== LOC100812544 (AB hydrolase-1 domain-containing protein) in Glycine max ==

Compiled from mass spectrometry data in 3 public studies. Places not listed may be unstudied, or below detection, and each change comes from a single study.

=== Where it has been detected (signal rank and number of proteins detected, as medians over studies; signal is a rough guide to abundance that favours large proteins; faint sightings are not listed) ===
• root [#990 of 5500 (1 study)]
• alternative protein food [#1100 of 4300 (1 study)]
• leaf [#2900 of 7200 (1 study)]